Title: DRAP1 DR1 associated protein 1 in Equus caballus

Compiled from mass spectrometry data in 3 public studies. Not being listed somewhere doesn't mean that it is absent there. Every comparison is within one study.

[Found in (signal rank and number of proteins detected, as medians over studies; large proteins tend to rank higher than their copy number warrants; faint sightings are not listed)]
- articular cartilage — #1000 of 3000 (1 study)
- endometrium — #1100 of 2000 (1 study)
- superficial digital flexor tendon — #1900 of 4600 (1 study)
- deep digital flexor tendon — #2400 of 3900 (1 study)
- common digital extensor tendon — #2400 of 3800 (1 study)